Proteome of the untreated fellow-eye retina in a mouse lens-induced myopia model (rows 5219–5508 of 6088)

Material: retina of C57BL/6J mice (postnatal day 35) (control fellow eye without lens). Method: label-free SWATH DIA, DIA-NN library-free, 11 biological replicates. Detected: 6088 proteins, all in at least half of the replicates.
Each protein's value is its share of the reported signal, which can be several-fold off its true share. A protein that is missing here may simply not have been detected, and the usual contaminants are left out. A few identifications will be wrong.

Tetraspanin-15 (Tspan15): 9 ppm; Sideroflexin-4 (Sfxn4): 9 ppm; Gamma-taxilin (Txlng): 9 ppm; PRKC apoptosis WT1 regulator protein (Pawr): 9 ppm; WASH complex subunit 1 (Washc1): 9 ppm; Tectonic-1 (Tctn1): 9 ppm; Tetratricopeptide repeat protein 27 (Ttc27): 9 ppm; pre-rRNA 2'-O-ribose RNA methyltransferase FTSJ3 (Ftsj3): 9 ppm; Leukocyte receptor cluster member 1 homolog (Leng1): 9 ppm; La-related protein 4 (Larp4): 9 ppm; Germinal-center associated nuclear protein (Mcm3ap): 9 ppm; Solute carrier family 22 member 17 (Slc22a17): 8.9 ppm; Attractin (Atrn): 8.9 ppm; Protein SCO2 homolog, mitochondrial (Sco2): 8.9 ppm; Protein turtle homolog B (Igsf9b): 8.9 ppm; Consortin (Cnst): 8.9 ppm; Fibroblast growth factor 13 (Fgf13): 8.9 ppm; Mediator of DNA damage checkpoint protein 1 (Mdc1): 8.9 ppm; Protein ELYS (Ahctf1): 8.9 ppm; Uncharacterized protein C1orf198 homolog (Q8C3W1): 8.9 ppm; GPI ethanolamine phosphate transferase 3, catalytic subunit (Pigo): 8.9 ppm; Zinc finger protein 687 (Znf687): 8.9 ppm; Intraflagellar transport protein 172 homolog (Ift172): 8.9 ppm; Kelch repeat and BTB domain-containing protein 4 (Kbtbd4): 8.9 ppm; NF-kappa-B inhibitor-interacting Ras-like protein 2 (Nkiras2): 8.9 ppm; Stromal interaction molecule 2 (Stim2): 8.9 ppm; Serine/threonine-protein phosphatase 6 regulatory ankyrin repeat subunit A (Ankrd28): 8.9 ppm; E3 SUMO-protein ligase PIAS4 (Pias4): 8.9 ppm.
Ribosome-releasing factor 2, mitochondrial (Gfm2): 8.9 ppm; Spastin (Spast): 8.8 ppm; Plexin-A4 (Plxna4): 8.8 ppm; Glutamine-dependent NAD(+) synthetase (Nadsyn1): 8.8 ppm; Vacuolar protein sorting-associated protein 37A (Vps37a): 8.8 ppm; Serine/threonine-protein kinase 38 (Stk38): 8.8 ppm; Lysophospholipid acyltransferase LPCAT4 (Lpcat4): 8.8 ppm; General transcription and DNA repair factor IIH helicase/translocase subunit XPB (Ercc3): 8.8 ppm; Guanine nucleotide exchange factor C9orf72 homolog (C9orf72): 8.8 ppm; Biotin--protein ligase (Hlcs): 8.8 ppm; DnaJ homolog subfamily C member 16 (Dnajc16): 8.8 ppm; Actin-binding protein WASF2 (Wasf2): 8.8 ppm; Prolyl-tRNA synthetase associated domain-containing protein 1 (Prorsd1): 8.8 ppm; SLIT and NTRK-like protein 2 (Slitrk2): 8.8 ppm; Glucose-fructose oxidoreductase domain-containing protein 1 (Gfod1): 8.8 ppm; Diphthine methyltransferase (Dph7): 8.8 ppm; Zinc-regulated GTPase metalloprotein activator 1 (Zng1): 8.7 ppm; Intermembrane lipid transfer protein VPS13A (Vps13a): 8.7 ppm; ATP-binding cassette sub-family D member 2 (Abcd2): 8.7 ppm; Large ribosomal subunit protein mL45 (Mrpl45): 8.7 ppm; LETM1 domain-containing protein LETM2, mitochondrial (Letm2): 8.7 ppm; Centrosome-associated protein CEP250 (Cep250): 8.7 ppm; Transmembrane protein 266 (Tmem266): 8.7 ppm; Swi5-dependent recombination DNA repair protein 1 homolog (Sfr1): 8.7 ppm; BDNF/NT-3 growth factors receptor (Ntrk2): 8.7 ppm; Gamma-aminobutyric acid receptor subunit rho-1 (Gabrr1): 8.7 ppm; Teneurin-3 (Tenm3): 8.7 ppm; Glycerol-3-phosphate acyltransferase 1, mitochondrial (Gpam): 8.7 ppm.
NAD-dependent protein deacylase sirtuin-5, mitochondrial (Sirt5): 8.7 ppm; LIM domain kinase 2 (Limk2): 8.7 ppm; Shootin-1 (Shtn1): 8.7 ppm; Peroxisome assembly protein 26 (Pex26): 8.7 ppm; Ribosomal RNA small subunit methyltransferase NEP1 (Emg1): 8.7 ppm; ATP-binding cassette sub-family G member 1 (Abcg1): 8.7 ppm; Pseudouridylate synthase 1 homolog (Pus1): 8.7 ppm; Calcium/calmodulin-dependent protein kinase type 1 (Camk1): 8.7 ppm; Density-regulated protein (Denr): 8.7 ppm; DnaJ homolog subfamily C member 12 (Dnajc12): 8.7 ppm; Choline-phosphate cytidylyltransferase B (Pcyt1b): 8.7 ppm; Cholesterol 24-hydroxylase (Cyp46a1): 8.7 ppm; Protein-L-histidine N-pros-methyltransferase (Mettl9): 8.6 ppm; Voltage-gated potassium channel KCNC3 (Kcnc3): 8.6 ppm; Large ribosomal subunit protein mL66 (Mrps18a): 8.6 ppm; Fibrinogen beta chain (Fgb): 8.6 ppm; DNA repair protein RAD50 (Rad50): 8.6 ppm; Bax inhibitor 1 (Tmbim6): 8.6 ppm; Protein misato homolog 1 (Msto1): 8.6 ppm; Leucine-rich repeat and immunoglobulin-like domain-containing nogo receptor-interacting protein 3 (Lingo3): 8.6 ppm; Signal peptidase complex subunit 3 (Spcs3): 8.6 ppm; tRNA methyltransferase 10 homolog C (Trmt10c): 8.6 ppm; Zinc finger CCCH-type with G patch domain-containing protein (Zgpat): 8.6 ppm; Ganglioside GM2 activator (Gm2a): 8.6 ppm; Inositol hexakisphosphate and diphosphoinositol-pentakisphosphate kinase 2 (Ppip5k2): 8.6 ppm, detected in 9 of 11; M-phase phosphoprotein 6 (Mphosph6): 8.5 ppm; 3-oxoacyl-[acyl-carrier-protein] synthase, mitochondrial (Oxsm): 8.5 ppm; SRSF protein kinase 1 (Srpk1): 8.5 ppm.
Complement C1q-like protein 3 (C1ql3): 8.5 ppm; YTH domain-containing family protein 2 (Ythdf2): 8.5 ppm; Neuferricin (Cyb5d2): 8.5 ppm; BTB/POZ domain-containing protein KCTD5 (Kctd5): 8.5 ppm; Serine/threonine-protein kinase 25 (Stk25): 8.5 ppm; Multifunctional procollagen lysine hydroxylase and glycosyltransferase LH3 (Plod3): 8.5 ppm, detected in 10 of 11; DGAT1/2-independent enzyme synthesizing storage lipids (Tmem68): 8.5 ppm; Probable protein phosphatase 1N (Ppm1n): 8.5 ppm; Pentatricopeptide repeat-containing protein 2, mitochondrial (Ptcd2): 8.5 ppm; Guanine nucleotide exchange factor subunit RIC1 (Ric1): 8.5 ppm; Zinc finger protein 281 (Znf281): 8.5 ppm; Pyruvate dehydrogenase phosphatase regulatory subunit, mitochondrial (Pdpr): 8.5 ppm; Connector enhancer of kinase suppressor of ras 2 (Cnksr2): 8.5 ppm; Peroxisomal biogenesis factor 3 (Pex3): 8.5 ppm; Intraflagellar transport protein 70B (Ift70b): 8.5 ppm; Guanine nucleotide-binding protein subunit beta-4 (Gnb4): 8.5 ppm; Integrator complex subunit 2 (Ints2): 8.5 ppm; DNA-3-methyladenine glycosylase (Mpg): 8.5 ppm; Rho GTPase-activating protein 12 (Arhgap12): 8.4 ppm; Protein pelota homolog (Pelo): 8.4 ppm; Nuclear factor 1 C-type (Nfic): 8.4 ppm; Large ribosomal subunit protein mL37 (Mrpl37): 8.4 ppm; Myosin phosphatase Rho-interacting protein (Mprip): 8.4 ppm; Laminin subunit alpha-2 (Lama2): 8.4 ppm; Eukaryotic translation initiation factor 4E type 2 (Eif4e2): 8.4 ppm; Protein MTSS 1 (Mtss1): 8.4 ppm; WASH complex subunit 2 (Washc2): 8.4 ppm; Glutamyl aminopeptidase (Enpep): 8.4 ppm.
Signal-induced proliferation-associated 1-like protein 1 (Sipa1l1): 8.4 ppm; Archaemetzincin-2 (Amz2): 8.4 ppm; Ceramide synthase 2 (Cers2): 8.4 ppm; INO80 complex subunit B (Ino80b): 8.4 ppm; Cation-independent mannose-6-phosphate receptor (Igf2r): 8.4 ppm; Voltage-dependent calcium channel subunit alpha-2/delta-3 (Cacna2d3): 8.3 ppm; Phosphatidylinositol 4-kinase beta (Pi4kb): 8.3 ppm; Serine/threonine-protein kinase 4 (Stk4): 8.3 ppm; Integrator complex assembly factor BRAT1 (Brat1): 8.3 ppm; ER lumen protein-retaining receptor 1 (Kdelr1): 8.3 ppm; Alpha-ketoglutarate-dependent dioxygenase alkB homolog 3 (Alkbh3): 8.3 ppm; Mediator of RNA polymerase II transcription subunit 18 (Med18): 8.3 ppm; Bifunctional 3'-phosphoadenosine 5'-phosphosulfate synthase 2 (Papss2): 8.3 ppm; FERRY endosomal RAB5 effector complex subunit 3 (Ferry3): 8.3 ppm; Diacylglycerol kinase eta (Dgkh): 8.3 ppm; Arginine/serine-rich protein PNISR (Pnisr): 8.3 ppm; Germ cell-specific gene 1 protein (Gsg1): 8.3 ppm; Beta-1,4-glucuronyltransferase 1 (B4gat1): 8.3 ppm; E3 ubiquitin-protein ligase Praja-1 (Pja1): 8.3 ppm; Zinc finger TRAF-type-containing protein 1 (Zftraf1): 8.3 ppm; Leucine-rich repeat-containing protein 49 (Lrrc49): 8.3 ppm; Zinc finger protein 346 (Znf346): 8.3 ppm; BLOC-1-related complex subunit 5 (Borcs5): 8.3 ppm; Vezatin (Vezt): 8.3 ppm; Ribonuclease H2 subunit C (Rnaseh2c): 8.3 ppm; Protein C1orf43 homolog (Q8R092): 8.3 ppm; Lysine-specific demethylase 5B (Kdm5b): 8.3 ppm; Methionine--tRNA ligase, mitochondrial (Mars2): 8.3 ppm.
Actin-related protein 6 (Actr6): 8.3 ppm; Protein unc-119 homolog B (Unc119b): 8.3 ppm; FERM, ARHGEF and pleckstrin domain-containing protein 2 (Farp2): 8.3 ppm; Bifunctional heparan sulfate N-deacetylase/N-sulfotransferase 2 (Ndst2): 8.2 ppm; D-2-hydroxyglutarate dehydrogenase, mitochondrial (D2hgdh): 8.2 ppm; Intraflagellar transport protein 46 homolog (Ift46): 8.2 ppm; Lysine-specific demethylase 4A (Kdm4a): 8.2 ppm; Rho guanine nucleotide exchange factor 18 (Arhgef18): 8.2 ppm; Tropomyosin beta chain (Tpm2): 8.2 ppm, detected in 10 of 11; Aminopeptidase N (Anpep): 8.2 ppm; Peroxisomal acyl-coenzyme A oxidase 3 (Acox3): 8.2 ppm; Intersectin-2 (Itsn2): 8.2 ppm; Ribonuclease P/MRP protein subunit POP5 (Pop5): 8.2 ppm; Myotubularin-related protein 13 (Sbf2): 8.2 ppm; Casein kinase I isoform epsilon (Csnk1e): 8.2 ppm; Nonsense-mediated mRNA decay factor SMG7 (Smg7): 8.2 ppm; Male-specific lethal 1 homolog (Msl1): 8.2 ppm; 1-acylglycerol-3-phosphate O-acyltransferase ABHD5 (Abhd5): 8.2 ppm; Serine/threonine-protein kinase SMG1 (Smg1): 8.2 ppm; Nonsense-mediated mRNA decay factor SMG9 (Smg9): 8.2 ppm; Probable proline--tRNA ligase, mitochondrial (Pars2): 8.2 ppm; TBC domain-containing protein kinase-like protein (Tbck): 8.2 ppm; Insulin-like growth factor 2 mRNA-binding protein 2 (Igf2bp2): 8.1 ppm; Amine oxidase [copper-containing] 3 (Aoc3): 8.1 ppm, detected in 10 of 11; Genetic suppressor element 1 (Gse1): 8.1 ppm; Potassium voltage-gated channel subfamily A member 3 (Kcna3): 8.1 ppm; E3 ubiquitin-protein ligase RNF169 (Rnf169): 8.1 ppm; IgE-binding protein (Iap): 8.1 ppm.
Sec1 family domain-containing protein 2 (Scfd2): 8.1 ppm; Polycomb protein Suz12 (Suz12): 8.1 ppm; NADH dehydrogenase (ubiquinone) complex I, assembly factor 6 (Ndufaf6): 8.1 ppm; Zinc finger and BTB domain-containing protein 7A (Zbtb7a): 8.1 ppm; Methyl-CpG-binding domain protein 1 (Mbd1): 8.1 ppm; Ras/Rap GTPase-activating protein SynGAP (Syngap1): 8.1 ppm; Cytoplasmic tRNA 2-thiolation protein 1 (Ctu1): 8.1 ppm; Small ribosomal subunit protein uS10m (Mrps10): 8.1 ppm; Synapse-associated protein 1 (Syap1): 8.1 ppm; Dual specificity mitogen-activated protein kinase kinase 5 (Map2k5): 8.1 ppm; ESF1 homolog (Esf1): 8.1 ppm; Protocadherin beta-14 (Pcdhb14): 8.1 ppm; Influenza virus NS1A-binding protein homolog (Ivns1abp): 8.1 ppm; Mitochondrial antiviral-signaling protein (Mavs): 8.1 ppm; ER degradation-enhancing alpha-mannosidase-like protein 3 (Edem3): 8 ppm; C-type lectin domain family 2 member L (Clec2l): 8 ppm; E3 ubiquitin-protein ligase RNF25 (Rnf25): 8 ppm; UPF0415 protein C7orf25 homolog (Q91WD4): 8 ppm; Contactin-6 (Cntn6): 8 ppm; Metastasis-associated protein MTA3 (Mta3): 8 ppm; Transmembrane protein 107 (Tmem107): 8 ppm; Noelin-2 (Olfm2): 8 ppm; Transforming growth factor beta-2 proprotein (Tgfb2): 8 ppm; Ubiquitin carboxyl-terminal hydrolase 46 (Usp46): 8 ppm; Lysosomal alpha-mannosidase (Man2b1): 8 ppm; Microprocessor complex subunit DGCR8 (Dgcr8): 8 ppm; Rho GTPase-activating protein 21 (Arhgap21): 8 ppm; Endoplasmic reticulum mannosyl-oligosaccharide 1,2-alpha-mannosidase (Man1b1): 8 ppm.
Hydroxylysine kinase (Hykk): 8 ppm; Mitochondrial ubiquitin ligase activator of NFKB 1 (Mul1): 8 ppm; Metallo-beta-lactamase domain-containing protein 1 (Mblac1): 8 ppm; Kininogen-1 (Kng1): 8 ppm; COMM domain-containing protein 9 (Commd9): 8 ppm; Transducin-like enhancer protein 4 (Tle4): 8 ppm; Apoptosis-stimulating of p53 protein 2 (Tp53bp2): 8 ppm; Leukocyte cell-derived chemotaxin 1 (Cnmd): 8 ppm; Ubiquitin-associated protein 1 (Ubap1): 8 ppm; Polypeptide N-acetylgalactosaminyltransferase 17 (Galnt17): 7.9 ppm; Adenomatous polyposis coli protein (Apc): 7.9 ppm; Intraflagellar transport protein 140 homolog (Ift140): 7.9 ppm; Folliculin (Flcn): 7.9 ppm, detected in 10 of 11; N-acetylneuraminate (7)9-O-acetyltransferase (Casd1): 7.9 ppm; Double-strand break repair protein MRE11 (Mre11): 7.9 ppm; Voltage-dependent L-type calcium channel subunit alpha-1F (Cacna1f): 7.9 ppm; Tyrosine-protein phosphatase non-receptor type 4 (Ptpn4): 7.9 ppm; Plakophilin-2 (Pkp2): 7.9 ppm; T-box transcription factor TBX2 (Tbx2): 7.9 ppm; Protein arginine N-methyltransferase 7 (Prmt7): 7.9 ppm; Glucose-fructose oxidoreductase domain-containing protein 2 (Gfod2): 7.9 ppm; Bis(5'-adenosyl)-triphosphatase enpp4 (Enpp4): 7.9 ppm; Dolichyldiphosphatase 1 (Dolpp1): 7.9 ppm; AN1-type zinc finger protein 1 (Zfand1): 7.9 ppm; Histone-lysine N-methyltransferase 2B (Kmt2b): 7.8 ppm; PHD finger protein 23 (Phf23): 7.8 ppm; Macoilin (Maco1): 7.8 ppm; Structural maintenance of chromosomes protein 6 (Smc6): 7.8 ppm.
Rho GTPase-activating protein 17 (Arhgap17): 7.8 ppm; Protein lin-7 homolog B (Lin7b): 7.8 ppm; Phosphatidylinositol-glycan-specific phospholipase D (Gpld1): 7.8 ppm; Mitotic spindle assembly checkpoint protein MAD2A (Mad2l1): 7.8 ppm; WD repeat-containing protein 91 (Wdr91): 7.8 ppm; Ubiquitin carboxyl-terminal hydrolase 32 (Usp32): 7.8 ppm; Ribose-phosphate pyrophosphokinase 2 (Prps2): 7.8 ppm; Zinc finger MYM-type protein 3 (Zmym3): 7.8 ppm; Mitochondrial thiamine pyrophosphate carrier (Slc25a19): 7.8 ppm, detected in 10 of 11; Telomerase-binding protein EST1A (Smg6): 7.8 ppm; Leucine-rich repeat-containing protein 1 (Lrrc1): 7.8 ppm; DNA polymerase lambda (Poll): 7.8 ppm; Sorting nexin-17 (Snx17): 7.8 ppm; Msx2-interacting protein (Spen): 7.8 ppm; AT-rich interactive domain-containing protein 4B (Arid4b): 7.7 ppm; Queuine tRNA-ribosyltransferase accessory subunit 2 (Qtrt2): 7.7 ppm; Formin-like protein 2 (Fmnl2): 7.7 ppm; Golgi integral membrane protein 4 (Golim4): 7.7 ppm; 5'-deoxynucleotidase HDDC2 (Hddc2): 7.7 ppm; Cationic amino acid transporter 2 (Slc7a2): 7.7 ppm; Zinc finger protein 148 (Znf148): 7.7 ppm; Ganglioside-induced differentiation-associated protein 2 (Gdap2): 7.7 ppm; Lysine-specific demethylase 4C (Kdm4c): 7.7 ppm; Organic anion transporter 3 (Slc22a8): 7.7 ppm; Bromodomain-containing protein 9 (Brd9): 7.7 ppm; Metabotropic glutamate receptor 8 (Grm8): 7.7 ppm; Clusterin-associated protein 1 (Cluap1): 7.7 ppm, detected in 10 of 11; Unconventional prefoldin RPB5 interactor (Uri1): 7.7 ppm.
Lysosomal phospholipase A and acyltransferase (Pla2g15): 7.7 ppm; RAB6-interacting golgin (Gorab): 7.7 ppm; Large ribosomal subunit protein uL1m (Mrpl1): 7.7 ppm; Tensin-1 (Tns1): 7.6 ppm; Proton-coupled zinc antiporter SLC30A5 (Slc30a5): 7.6 ppm; Large ribosomal subunit protein uL23m (Mrpl23): 7.6 ppm; Acetyl-coenzyme A transporter 1 (Slc33a1): 7.6 ppm; S-adenosyl-L-methionine-dependent tRNA 4-demethylwyosine synthase TYW1 (Tyw1): 7.6 ppm; Nuclear receptor subfamily 1 group D member 1 (Nr1d1): 7.6 ppm; ADP-ribose glycohydrolase MACROD2 (Macrod2): 7.6 ppm; Anthrax toxin receptor 1 (Antxr1): 7.6 ppm; Anoctamin-8 (Ano8): 7.6 ppm; Progranulin (Grn): 7.6 ppm; Large ribosomal subunit protein bL27m (Mrpl27): 7.6 ppm; RIMS-binding protein 2 (Rimbp2): 7.6 ppm; E3 ubiquitin-protein ligase MSL2 (Msl2): 7.6 ppm; Mediator of RNA polymerase II transcription subunit 24 (Med24): 7.6 ppm; Poly(A) RNA polymerase, mitochondrial (Mtpap): 7.6 ppm; Dynein axonemal assembly factor 5 (Dnaaf5): 7.6 ppm; Histone-lysine N-methyltransferase EZH1 (Ezh1): 7.6 ppm; Tyrosine-protein phosphatase non-receptor type 21 (Ptpn21): 7.6 ppm; Lysosomal acid lipase/cholesteryl ester hydrolase (Lipa): 7.6 ppm; Sorting nexin-30 (Snx30): 7.5 ppm; TAF6-like RNA polymerase II p300/CBP-associated factor-associated factor 65 kDa subunit 6L (Taf6l): 7.5 ppm; E3 ubiquitin-protein ligase makorin-2 (Mkrn2): 7.5 ppm, detected in 10 of 11; Lysine-specific histone demethylase 1B (Kdm1b): 7.5 ppm; Ribosomal oxygenase 1 (Riox1): 7.5 ppm; Disks large-associated protein 3 (Dlgap3): 7.5 ppm.
Egl nine homolog 1 (Egln1): 7.5 ppm; Cytospin-B (Specc1): 7.5 ppm; Retinoic acid-induced protein 1 (Rai1): 7.5 ppm; Fibulin-5 (Fbln5): 7.5 ppm; Notchless protein homolog 1 (Nle1): 7.5 ppm; Death domain-containing protein CRADD (Cradd): 7.5 ppm; PDZ and LIM domain protein 1 (Pdlim1): 7.5 ppm; Phospholipase ABHD3 (Abhd3): 7.5 ppm; Large ribosomal subunit protein uL14m (Mrpl14): 7.5 ppm; Golgi SNAP receptor complex member 1 (Gosr1): 7.5 ppm.